Caenorhabditis elegans rpl-18A Large ribosomal subunit protein eL20

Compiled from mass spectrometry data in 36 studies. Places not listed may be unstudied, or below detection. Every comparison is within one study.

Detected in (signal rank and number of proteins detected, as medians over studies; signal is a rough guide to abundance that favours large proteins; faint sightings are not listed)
- gonad  rank 33 of 2500 (1 study)
- whole body  rank 68 of 4900 (10 studies, middle half 57 to 240)
- larva  rank 59 of 3300 (1 study)
- embryo  rank 46 of 1900 (1 study)
- whole worm  rank 43 of 1400 (1 study)
- intestine  rank 57 of 2100 (1 study)
- whole animal  rank 90 of 4700 (4 studies, 68 to 270)
- adult worm  rank 70 of 2100 (1 study)
- L4 larva  rank 100 of 3800 (2 studies, 66 to 140)
- whole organism  rank 100 of 3800 (7 studies, 82 to 290)
- gravid adult  rank 100 of 3400 (1 study)
- young adult  rank 160 of 3000 (4 studies, 91 to 490)
- germline  rank 110 of 720 (1 study)
- dauer larva  rank 240 of 3100 (1 study)

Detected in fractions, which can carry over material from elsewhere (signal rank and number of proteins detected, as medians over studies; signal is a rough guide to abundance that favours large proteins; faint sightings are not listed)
- L4 larva, mitochondria  rank 50 of 5900 (1 study)
- whole animal, polysomes  rank 54 of 2900 (1 study)
- whole animal, insoluble fraction  rank 82 of 3900 (1 study)
- whole-animal lysate, insoluble fraction  rank 79 of 2700 (1 study)
- whole-animal lysate, soluble fraction  rank 180 of 4000 (1 study)
- larva, soluble fraction  rank 150 of 790 (1 study)

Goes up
- L3 larvae (exiting dauer) vs dauer larvae [whole daf-2(e1370) mutant Caenorhabditis elegans larvae]: 5.3x (n=3)
- added Hsp16.2 vs no added chaperone [insoluble fraction of lysate from non-synchronized hsp-17 deletion Caenorhabditis elegans heated at 37 °C]: 2.9x (n=4)

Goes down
- adult day 10 vs adult day 1 [single whole adult Caenorhabditis elegans worms]: 4.8x (n=10)
- adult day 5 vs adult day 1 [single whole adult Caenorhabditis elegans worms]: 3.7x (n=11)
- day 5 vs day 1 of adulthood, wild type [whole adult C. elegans worms]: 2x (n=4)
- day 15 vs day 1 of adulthood, wild type [whole adult C. elegans worms]: 2.7x (n=4)
- tif-1A RNAi vs control RNAi at adult day 12 [whole adult Caenorhabditis elegans worms fed E. coli HT115]: 1.6x (n=5)
- adult day 12 vs adult day 2, both control RNAi [whole adult Caenorhabditis elegans worms fed E. coli HT115]: 1.8x (n=5)

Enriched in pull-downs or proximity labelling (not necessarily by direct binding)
- SUT-1::GFP pull-down vs control beads, RNase-treated extract [anti-GFP pull-downs from RNase-treated embryo extracts of C. elegans expressing SUT-1::GFP]: 3.8x (n=3)
- TurboID::PRG-1 pull-down vs TurboID::PIE-1 3'UTR control [TurboID proximity-labelling pull-downs from adult Caenorhabditis elegans]: 2.7x (n=3)